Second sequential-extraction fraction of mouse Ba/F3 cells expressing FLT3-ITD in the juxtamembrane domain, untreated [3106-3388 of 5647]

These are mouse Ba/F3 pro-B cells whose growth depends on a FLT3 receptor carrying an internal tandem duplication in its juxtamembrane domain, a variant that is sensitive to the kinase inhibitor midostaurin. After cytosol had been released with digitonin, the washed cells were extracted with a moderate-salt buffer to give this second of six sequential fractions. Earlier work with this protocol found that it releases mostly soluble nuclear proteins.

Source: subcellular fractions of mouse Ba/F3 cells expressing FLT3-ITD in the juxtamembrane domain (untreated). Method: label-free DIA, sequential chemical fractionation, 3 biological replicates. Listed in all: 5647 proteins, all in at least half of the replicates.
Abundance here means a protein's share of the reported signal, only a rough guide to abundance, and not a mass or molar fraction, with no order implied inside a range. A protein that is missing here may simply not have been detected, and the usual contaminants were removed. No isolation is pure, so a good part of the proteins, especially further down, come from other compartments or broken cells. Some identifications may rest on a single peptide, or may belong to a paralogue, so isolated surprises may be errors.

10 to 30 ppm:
gene	description	known location
1110059E24Rik		
Aacs	Acetoacetyl-CoA synthetase	cytoplasm and cytosol
Abcf3	ATP-binding cassette sub-family F member 3	
Abt1	Activator of basal transcription 1	nucleus and nucleolus
Actb	Actin, cytoplasmic 1	cytoplasm and cytoskeleton
Actr5	Actin-related protein 5	nucleus
Ada	Adenosine deaminase	cell membrane and cell junction
Adk	Adenosine kinase	nucleus and cytoplasm
Ado	2-aminoethanethiol dioxygenase	
Aff3	AF4/FMR2 family member 3	nucleus
Ahctf1	Protein ELYS	chromosome and centromere
Ampd2	AMP deaminase 2	
Angpt1	Angiopoietin-1	secreted
Ankhd1		
Anxa3	Annexin A3	
Apeh	Acylamino-acid-releasing enzyme	cytoplasm
Apobr	Apolipoprotein B receptor	cell membrane
Aptx	Aprataxin	nucleus and nucleoplasm
Arfrp1	ADP-ribosylation factor-related protein 1	Golgi
Arhgap30	Rho GTPase-activating protein 30	cytoplasmic vesicle
Arhgap4		
Arhgap45	Rho GTPase-activating protein 45	cytoplasm and cell projection
Arl2	ADP-ribosylation factor-like protein 2	mitochondrion and cytoplasm
Asap1	Arf-GAP with SH3 domain, ANK repeat and PH domain-containing protein 1	cytoplasm and membrane
Ascc1	Activating signal cointegrator 1 complex subunit 1	nucleus
Atp6v0a1	V-type proton ATPase 116 kDa subunit a 1	cytoplasmic vesicle and clathrin-coated vesicle membrane
Atp6v1h	V-type proton ATPase subunit H	cytoplasmic vesicle and clathrin-coated vesicle membrane
Atxn1	Ataxin-1	cytoplasm and nucleus
Atxn7l3b	Ataxin-7-like protein 3B	cytoplasm
BC100530		
Bcap31	B-cell receptor-associated protein 31	endoplasmic reticulum
Bcl2	Apoptosis regulator Bcl-2	mitochondrion and nucleus
Bloc1s1	Biogenesis of lysosome-related organelles complex 1 subunit 1	mitochondrion and cytoplasm
Blvra	Biliverdin reductase A	cytoplasm and cytosol
Bms1		
Borcs5	BLOC-1-related complex subunit 5	lysosome
Brix1	Ribosome biogenesis protein BRX1 homolog	nucleus and nucleolus
Bub1b	Mitotic checkpoint serine/threonine-protein kinase BUB1 beta	cytoplasm and nucleus
Bud13	BUD13 homolog	nucleus
Carm1	Histone-arginine methyltransferase CARM1	nucleus and cytoplasm
Cbl	E3 ubiquitin-protein ligase CBL	cytoplasm and cell membrane
Cc2d1a	Coiled-coil and C2 domain-containing protein 1A	cytoplasm and nucleus
Ccdc71	Coiled-coil domain-containing protein 71	
Ccnl2	Cyclin-L2	nucleus and nucleoplasm
Ckap2	Cytoskeleton-associated protein 2	cytoplasm and cytoskeleton
Cnih4	Protein cornichon homolog 4	membrane and endoplasmic reticulum
Cog8	Conserved oligomeric Golgi complex subunit 8	Golgi
Cops7b	COP9 signalosome complex subunit 7b	cytoplasm and nucleus
Cpne1	Copine-1	nucleus and cytoplasm
Crk	Adapter molecule crk	cytoplasm and cell membrane
Csf2rb	Cytokine receptor common subunit beta	membrane
Cul4b	Cullin-4B	cytoplasm and nucleus
Cwf19l2	CWF19-like protein 2	
Dapp1	Dual adapter for phosphotyrosine and 3-phosphotyrosine and 3-phosphoinositide	cytoplasm and membrane
Dars2	Aspartate--tRNA ligase, mitochondrial	mitochondrion
Dcaf1	DDB1- and CUL4-associated factor 1	cytoplasm and nucleus
Dcakd	Dephospho-CoA kinase domain-containing protein	
Dcp1a	mRNA-decapping enzyme 1A	cytoplasm and p-body
Ddrgk1	DDRGK domain-containing protein 1	endoplasmic reticulum
Ddx31	ATP-dependent DNA helicase DDX31	nucleus and nucleolus
Depdc7	DEP domain-containing protein 7	
Dhrs4	Dehydrogenase/reductase SDR family member 4	peroxisome
Dmxl2	DmX-like protein 2	cytoplasmic vesicle and secretory vesicle
Dnajb4	DnaJ homolog subfamily B member 4	cytoplasm and cell membrane
Dnajc6	Auxilin	cytoplasmic vesicle and clathrin-coated vesicle
Dtl	Denticleless protein homolog	nucleus and cytoplasm
Dtymk	Thymidylate kinase	
Dxo	Decapping and exoribonuclease protein	nucleus
Dync1li2	Cytoplasmic dynein 1 light intermediate chain 2	cytoplasm and cytoskeleton
Dynlt1	Dynein light chain Tctex-type 1	Golgi and cytoplasm
Eif4enif1	Eukaryotic translation initiation factor 4E transporter	cytoplasm and nucleus
Emsy	BRCA2-interacting transcriptional repressor EMSY	nucleus
Enoph1	Enolase-phosphatase E1	cytoplasm and nucleus
Epb41l2	Band 4.1-like protein 2	cytoplasm and cytoskeleton
Epc1	Enhancer of polycomb homolog 1	nucleus and cytoplasm
Ercc6l	DNA excision repair protein ERCC-6-like	chromosome and centromere
Ergic1	Endoplasmic reticulum-Golgi intermediate compartment protein 1	endoplasmic reticulum and Golgi
Eri3	ERI1 exoribonuclease 3	
Exoc6b	Exocyst complex component 6B	
Fancd2	Fanconi anemia group D2 protein homolog	nucleus
Fanci	Fanconi anemia group I protein homolog	nucleus and cytoplasm
Fbxo22	F-box only protein 22	cytoplasm and myofibril
Fdps	Farnesyl pyrophosphate synthase	cytoplasm
Gata2	Endothelial transcription factor GATA-2	nucleus
Gemin5	Gem-associated protein 5	nucleus and nucleoplasm
Gen1	Flap endonuclease GEN homolog 1	nucleus
Gins1	DNA replication complex GINS protein PSF1	nucleus and chromosome
Git1	ARF GTPase-activating protein GIT1	cytoplasm and presynapse
Glmp	Glycosylated lysosomal membrane protein	lysosome
Gm2a	Ganglioside GM2 activator	lysosome
Gmpr2	GMP reductase 2	
Gnl1	Guanine nucleotide-binding protein-like 1	
Golga3	Golgin subfamily A member 3	cytoplasm and Golgi
Gorasp1	Golgi reassembly-stacking protein 1	Golgi
Gosr2	Golgi SNAP receptor complex member 2	Golgi and endoplasmic reticulum
Gpalpp1	GPALPP motifs-containing protein 1	
Gps2	G protein pathway suppressor 2	nucleus and mitochondrion
Gzmc	Granzyme C	cytolytic granule
Hagh	Hydroxyacylglutathione hydrolase, mitochondrial	mitochondrion and cytoplasm
Haus4	HAUS augmin-like complex subunit 4	cytoplasm and cytoskeleton
Haus8	HAUS augmin-like complex subunit 8	cytoplasm and cytoskeleton
Helq	Helicase POLQ-like	nucleus and chromosome
Hgh1	Protein HGH1 homolog	
Hmces	Abasic site processing protein HMCES	chromosome
Hmgcl	Hydroxymethylglutaryl-CoA lyase, mitochondrial	mitochondrion and peroxisome
Il16	Pro-interleukin-16	secreted and cytoplasm
Imp4	U3 small nucleolar ribonucleoprotein protein IMP4	nucleus and nucleolus
Isg20l2	Interferon-stimulated 20 kDa exonuclease-like 2	nucleus and nucleolus
Itga2b	Integrin alpha-IIb	membrane
Itgal	Integrin alpha-L	cell membrane
Kansl2	KAT8 regulatory NSL complex subunit 2	nucleus and mitochondrion
Kat14	Cysteine-rich protein 2-binding protein	nucleus and cytoplasm
Kpna6	Importin subunit alpha-7	cytoplasm
Kras	GTPase KRas	cell membrane and endomembrane system
L3mbtl2	Lethal(3)malignant brain tumor-like protein 2	nucleus
L3mbtl3	Lethal(3)malignant brain tumor-like protein 3	nucleus
Lancl2	LanC-like protein 2	nucleus and cytoplasm
Leng8	Leukocyte receptor cluster member 8 homolog	
Lgals3	Galectin-3	cytoplasm and nucleus
Lypla2	Acyl-protein thioesterase 2	cytoplasm
Macf1		
Mad2l1bp	MAD2L1-binding protein	nucleus and nucleoplasm
Man2b2	Epididymis-specific alpha-mannosidase	secreted
Map1a	Microtubule-associated protein 1A	cytoplasm and cytoskeleton
Map2k4	Dual specificity mitogen-activated protein kinase kinase 4	cytoplasm and nucleus
Mapk12	Mitogen-activated protein kinase 12	cytoplasm and nucleus
Mbnl3	Muscleblind-like protein 3	nucleus and cytoplasm
Mcrs1	Microspherule protein 1	nucleus and nucleolus
Mien1	Migration and invasion enhancer 1	cytoplasm and cytosol
Mif4gd	MIF4G domain-containing protein	cytoplasm and nucleus
Minpp1	Multiple inositol polyphosphate phosphatase 1	endoplasmic reticulum and secreted
Mios	GATOR2 complex protein MIOS	lysosome
Mkrn2	E3 ubiquitin-protein ligase makorin-2	cytoplasm and nucleus
Mphosph10	U3 small nucleolar ribonucleoprotein protein MPP10	nucleus and nucleolus
Mri1	Methylthioribose-1-phosphate isomerase	cytoplasm and nucleus
Mrnip	MRN complex-interacting protein	nucleus and nucleoplasm
Mrpl20	Large ribosomal subunit protein bL20m	mitochondrion
Mrpl23	Large ribosomal subunit protein uL23m	mitochondrion
Mrps2	Small ribosomal subunit protein uS2m	mitochondrion
Mrps28	Small ribosomal subunit protein bS1m	mitochondrion
Mrps34	Small ribosomal subunit protein mS34	mitochondrion
Mrps5	Small ribosomal subunit protein uS5m	mitochondrion
Mthfsd	Methenyltetrahydrofolate synthase domain-containing protein	
Mtmr12	Myotubularin-related protein 12	cytoplasm and sarcoplasmic reticulum
Mtss1	Protein MTSS 1	cytoplasm and cytoskeleton
Nab2	NGFI-A-binding protein 2	nucleus
Nabp1	SOSS complex subunit B2	nucleus
Nabp2	SOSS complex subunit B1	nucleus
Naglu		
Nde1	Nuclear distribution protein nudE homolog 1	cytoplasm and cytoskeleton
Ndufa2	NADH dehydrogenase [ubiquinone] 1 alpha subcomplex subunit 2	mitochondrion
Nf1	Neurofibromin	nucleus and nucleolus
Nfic	Nuclear factor 1 C-type	nucleus
Ngp	Neutrophilic granule protein	secreted and cytoplasmic granule
Nob1	RNA-binding protein NOB1	nucleus
Nol6	Nucleolar protein 6	nucleus and nucleolus
Nom1	Nucleolar MIF4G domain-containing protein 1	nucleus and nucleolus
Nop9	Nucleolar protein 9	
Nr1h2	Oxysterols receptor LXR-beta	nucleus
Nsa2	Ribosome biogenesis protein NSA2 homolog	nucleus and nucleolus
Nudcd3	NudC domain-containing protein 3	
Nup188	Nucleoporin NUP188	nucleus and nuclear pore complex
Ostc	Oligosaccharyltransferase complex subunit OSTC	endoplasmic reticulum and membrane
Padi2	Protein-arginine deiminase type-2	cytoplasm
Parvb	Beta-parvin	cell junction and focal adhesion
Patz1	POZ (BTB) and AT hook-containing zinc finger 1	nucleus
Paxip1	PAX-interacting protein 1	nucleus and chromosome
Pcm1	Pericentriolar material 1 protein	cytoplasm and cytoskeleton
Pde6d	Retinal rod rhodopsin-sensitive cGMP 3',5'-cyclic phosphodiesterase subunit delta	cytoplasm and cytosol
Pdk1	[Pyruvate dehydrogenase (acetyl-transferring)] kinase isozyme 1, mitochondrial	mitochondrion
Pet2		
Pfkm	ATP-dependent 6-phosphofructokinase, muscle type	cytoplasm and cell projection
Pgghg	Protein-glucosylgalactosylhydroxylysine glucosidase	
Phc3	Polyhomeotic-like protein 3	nucleus
Phf20l1	PHD finger protein 20-like protein 1	nucleus
Pi4k2a	Phosphatidylinositol 4-kinase type 2-alpha	Golgi and membrane raft
Pip4k2b	Phosphatidylinositol 5-phosphate 4-kinase type-2 beta	endoplasmic reticulum and cell membrane
Pip4k2c	Phosphatidylinositol 5-phosphate 4-kinase type-2 gamma	endoplasmic reticulum and cytoplasm
Pitpnb	Phosphatidylinositol transfer protein beta isoform	Golgi and endoplasmic reticulum
Plekhf1	Pleckstrin homology domain-containing family F member 1	nucleus and cytoplasm
Pmpca	Mitochondrial-processing peptidase subunit alpha	mitochondrion
Pold4	DNA polymerase delta subunit 4	nucleus
Pomp	Proteasome maturation protein	cytoplasm and cytosol
Ppp5c	Serine/threonine-protein phosphatase 5	nucleus and cytoplasm
Ppp6c	Serine/threonine-protein phosphatase 6 catalytic subunit	mitochondrion and cytoplasm
Ppt1	Palmitoyl-protein thioesterase 1	lysosome and secreted
Praf2	PRA1 family protein 2	endosome membrane
Prkaa1	5'-AMP-activated protein kinase catalytic subunit alpha-1	cytoplasm and nucleus
Prkcd	Protein kinase C delta type	cytoplasm and perinuclear region
Prmt6	Protein arginine N-methyltransferase 6	nucleus
Prr12	Proline-rich protein 12	nucleus and postsynaptic density
Psmb5	Proteasome subunit beta type-5	cytoplasm and nucleus
Psmf1	Proteasome inhibitor PI31 subunit	cytoplasm and endoplasmic reticulum
Ptcd3	Small ribosomal subunit protein mS39	mitochondrion
Ptp4a1	Protein tyrosine phosphatase type IVA 1	cell membrane and early endosome
Pttg1	Securin	cytoplasm and nucleus
Pus10	tRNA pseudouridine synthase Pus10	nucleus and cytoplasm
Pycr3	Pyrroline-5-carboxylate reductase 3	cytoplasm
Qrich1	Transcriptional regulator QRICH1	nucleus and cytoplasm
R3hcc1l	Coiled-coil domain-containing protein R3HCC1L	
Rab4b	Ras-related protein Rab-4B	cell membrane and early endosome membrane
Rab5b	Ras-related protein Rab-5B	cell membrane and early endosome membrane
Rabl3	Rab-like protein 3	
Rad51	DNA repair protein RAD51 homolog 1	nucleus and cytoplasm
Rap2c	Ras-related protein Rap-2c	cytoplasm and recycling endosome membrane
Rbl1	Retinoblastoma-like protein 1	nucleus
Rbm34	RNA-binding protein 34	nucleus and nucleolus
Rbsn	Rabenosyn-5	cell membrane and early endosome membrane
Rere	Arginine-glutamic acid dipeptide repeats protein	nucleus and pml body
Rexo2	Oligoribonuclease, mitochondrial	mitochondrion and cytoplasm
Rheb	GTP-binding protein Rheb	endomembrane system and lysosome
Riok3	Serine/threonine-protein kinase RIO3	cytoplasm
Rnf169	E3 ubiquitin-protein ligase RNF169	chromosome and nucleus
Rogdi	Protein rogdi homolog	nucleus and presynapse
Rpe	Ribulose-phosphate 3-epimerase	
Rpl7l1	Large ribosomal subunit protein uL30-like 1	
Rrp7a	Ribosomal RNA-processing protein 7 homolog A	nucleus and nucleolus
Rsrp1	Arginine/serine-rich protein 1	nucleus
Saal1	Protein SAAL1	nucleus
Sde2	Splicing regulator SDE2	nucleus and cytoplasm
Setd2	Histone-lysine N-methyltransferase SETD2	nucleus and chromosome
Ska2	SKA complex subunit 2	cytoplasm and cytoskeleton
Slc1a7	Excitatory amino acid transporter 5	photoreceptor inner segment membrane and synaptic cell membrane
Smad2	Mothers against decapentaplegic homolog 2	cytoplasm and nucleus
Smg6	Telomerase-binding protein EST1A	nucleus and nucleolus
Smim26		
Sms	Spermine synthase	
Smyd2	N-lysine methyltransferase SMYD2	cytoplasm and cytosol
Snx8	Sorting nexin-8	early endosome membrane
Sos1	Son of sevenless homolog 1	
Spcs2	Signal peptidase complex subunit 2	endoplasmic reticulum
Spcs3	Signal peptidase complex subunit 3	endoplasmic reticulum
Srp54c		
Ssbp1	Single-stranded DNA-binding protein, mitochondrial	mitochondrion
Stambpl1	AMSH-like protease	
Stat5b	Signal transducer and activator of transcription 5B	cytoplasm and nucleus
Stau1	Double-stranded RNA-binding protein Staufen homolog 1	cytoplasm and rough endoplasmic reticulum
Stk38	Serine/threonine-protein kinase 38	nucleus and cytoplasm
Stmn2	Stathmin-2	cytoplasm and perinuclear region
Strn	Striatin	cytoplasm and membrane
Supt6h	Transcription elongation factor SPT6	nucleus
Swi5	DNA repair protein SWI5 homolog	nucleus
Syap1	Synapse-associated protein 1	cytoplasm and perinuclear region
Taf1	Transcription initiation factor TFIID subunit 1	nucleus
Tbc1d15	TBC1 domain family member 15	cytoplasm
Tbcc	Tubulin-specific chaperone C	cytoplasm
Tbrg1	Transforming growth factor beta regulator 1	nucleus
Tfg		
Tmc5	Transmembrane channel-like protein 5	membrane
Tmem33	Transmembrane protein 33	endoplasmic reticulum and melanosome
Tprn	Taperin	cell projection and stereocilium
Trip4	Activating signal cointegrator 1	nucleus and cytoplasm
Trnt1	CCA tRNA nucleotidyltransferase 1, mitochondrial	mitochondrion and cytoplasm
Trpv4	Transient receptor potential cation channel subfamily V member 4	cell membrane and apical cell membrane
Tsta3		
Ttk	Dual specificity protein kinase TTK	
Ttll12	Tubulin--tyrosine ligase-like protein 12	cytoplasm and midbody
Tubgcp3	Gamma-tubulin complex component 3	cytoplasm and cytoskeleton
Tubgcp4	Gamma-tubulin complex component 4	cytoplasm and cytoskeleton
Tyms	Thymidylate synthase	nucleus and cytoplasm
Ube3a	Ubiquitin-protein ligase E3A	cytoplasm and nucleus
Ubn2	Ubinuclein-2	
Ugp2	UTP--glucose-1-phosphate uridylyltransferase	cytoplasm
Uri1	Unconventional prefoldin RPB5 interactor	nucleus and cytoplasm
Utp14a	U3 small nucleolar RNA-associated protein 14 homolog A	nucleus and nucleolus
Vamp7	Vesicle-associated membrane protein 7	cytoplasmic vesicle and secretory vesicle membrane
Vapb	Vesicle-associated membrane protein-associated protein B	endoplasmic reticulum
Vps53	Vacuolar protein sorting-associated protein 53 homolog	Golgi and endosome membrane
Vps8	Vacuolar protein sorting-associated protein 8 homolog	
Vrk2	Serine/threonine-protein kinase VRK2	cytoplasm and endoplasmic reticulum
Vta1	Vacuolar protein sorting-associated protein VTA1 homolog	cytoplasm and endosome membrane
Wdr45	WD repeat domain phosphoinositide-interacting protein 4	preautophagosomal structure and cytoplasm
Wdr77	Methylosome protein WDR77	nucleus and cytoplasm
Wipi2	WD repeat domain phosphoinositide-interacting protein 2	preautophagosomal structure membrane
Wwp2	NEDD4-like E3 ubiquitin-protein ligase WWP2	nucleus
Xpc	DNA repair protein complementing XP-C cells homolog	nucleus and chromosome
Xpo7	Exportin-7	cytoplasm and nucleus
Zbtb14	Zinc finger and BTB domain-containing protein 14	nucleus
Zbtb16		
Zfp655		
Zfyve21	Zinc finger FYVE domain-containing protein 21	cell junction and focal adhesion
Zgpat	Zinc finger CCCH-type with G patch domain-containing protein	nucleus
Zscan21	Zinc finger and SCAN domain-containing protein 21	nucleus